# Pre-mRNA-splicing factor ISY1, putative (PF3D7_1472000), Plasmodium falciparum

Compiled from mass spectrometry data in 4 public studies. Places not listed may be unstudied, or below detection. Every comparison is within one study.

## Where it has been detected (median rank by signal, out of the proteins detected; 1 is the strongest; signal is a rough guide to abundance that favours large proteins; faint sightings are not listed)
- cultured cells (Plasmodium falciparum with Homo sapiens)  #1100 of 2500 (1 study)
- cultured cells  #1700 of 3800 (2 studies, 1700 to 1800)
- gametocytes  #1800 of 4300 (1 study)
- asexual blood stage (Plasmodium falciparum with Homo sapiens)  #3300 of 5900 (1 study)

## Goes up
- Plasmodium falciparum parasites in cultured human red blood cells, whole cell lysate; GID1 knockout vs wild type: 1.6× (n=5)
- Plasmodium falciparum parasites in cultured human red blood cells, whole cell lysate; GID2 knockout vs wild type: 1.7× (n=5)